**Gallus gallus H(+)-transporting two-sector ATPase (LOC776719) [A0A8V1AAC8]**

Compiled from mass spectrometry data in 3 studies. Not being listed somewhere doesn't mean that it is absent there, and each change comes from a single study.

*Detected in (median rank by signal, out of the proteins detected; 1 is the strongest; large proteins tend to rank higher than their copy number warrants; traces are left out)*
- brain	#650 of 6300 (1 study)
- liver	#1300 of 5300 (1 study)
- DT40 cells	#1300 of 4100 (1 study)

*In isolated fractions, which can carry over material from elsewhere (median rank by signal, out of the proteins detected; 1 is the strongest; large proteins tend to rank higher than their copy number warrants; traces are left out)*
- DT40 cells, chromatin	#1400 of 5700 (1 study)